Rattus norvegicus Bardet-Biedl syndrome 1 (Bbs1)

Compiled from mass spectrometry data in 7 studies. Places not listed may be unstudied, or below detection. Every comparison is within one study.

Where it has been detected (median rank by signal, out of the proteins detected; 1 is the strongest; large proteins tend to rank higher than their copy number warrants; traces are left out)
- INS-1E cells [no. 3000 of 10000 (1 study)]
- spermatocytes [no. 2100 of 4300 (1 study)]
- spermatids [no. 2100 of 4200 (1 study)]
- frontal cortex [no. 2700 of 6700 (1 study)]
- testis [no. 2800 of 5600 (1 study)]
- neurointermediate lobe of pituitary [no. 4000 of 7300 (2 studies, 3900 to 4100)]
- heart primordium [no. 4500 of 7200 (1 study)]

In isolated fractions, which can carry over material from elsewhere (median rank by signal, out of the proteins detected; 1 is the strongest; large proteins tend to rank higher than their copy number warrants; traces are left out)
- INS-1E cells, membranes [no. 2200 of 9300 (1 study)]
- INS-1E cells, cytoplasm [no. 2000 of 6800 (1 study)]

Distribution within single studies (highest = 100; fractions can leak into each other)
- fractions of INS-1E cells: cytoplasm 100, membranes 86, whole 61, nucleus 31

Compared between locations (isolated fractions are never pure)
- nucleus vs total lysate — Rattus norvegicus INS-1E cells — 2-fold lower (n=3)
- testis vs kidney — Rattus norvegicus — 2.5-fold higher (n=4)